== Saccharomyces cerevisiae BIT2 – Probable target of rapamycin complex 2 subunit BIT2 ==

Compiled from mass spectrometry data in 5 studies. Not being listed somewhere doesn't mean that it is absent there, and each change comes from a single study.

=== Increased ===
  37 °C vs 23 °C in wild type, in mitochondria isolated from Saccharomyces cerevisiae YPH499 cells: 3.4× (n=4)

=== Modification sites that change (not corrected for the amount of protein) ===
  S13 phosphorylation (P38346): nitrogen starvation vs exponential growth, wild type, in Saccharomyces cerevisiae wild-type cells grown in synthetic dextrose complete medium: 1.6× higher (n=6)
  S137 phosphorylation (P38346): starvation vs exponential growth, in Saccharomyces cerevisiae BY4741 cells: 3.7× higher (n=2)
  S166 phosphorylation (P38346): 8 days of starvation vs exponential growth, both untreated, in Saccharomyces cerevisiae cells grown in SD medium: quantified only in day 8 untreated (n=3)
  S59 phosphorylation (P38346): rapamycin for 1 h vs untreated, in npr1 deletion cells, in Saccharomyces cerevisiae cells grown in synthetic dextrose complete medium: 1.6× higher (n=3)
  S59 phosphorylation (P38346): nitrogen starvation vs exponential growth, wild type, in Saccharomyces cerevisiae wild-type cells grown in synthetic dextrose complete medium: 3.1× higher (n=6)